Oryza sativa NADH dehydrogenase [ubiquinone] flavoprotein 1, mitochondrial (P0503D09.102)

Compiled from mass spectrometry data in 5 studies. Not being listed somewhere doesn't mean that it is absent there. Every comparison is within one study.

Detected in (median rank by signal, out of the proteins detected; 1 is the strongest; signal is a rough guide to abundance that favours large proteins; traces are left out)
- leaf [rank 1200 of 7800 (3 studies, 780 to 1600)]
- seed [rank 1400 of 6000 (1 study)]
- seedling [rank 1200 of 4200 (1 study)]

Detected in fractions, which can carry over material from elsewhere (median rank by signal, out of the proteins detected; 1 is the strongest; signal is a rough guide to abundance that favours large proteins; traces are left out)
- chloroplasts, membranes [rank 110 of 440 (1 study)]

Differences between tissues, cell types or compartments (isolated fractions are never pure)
- Oryza sativa | seed vs leaf | 2x lower (n=3)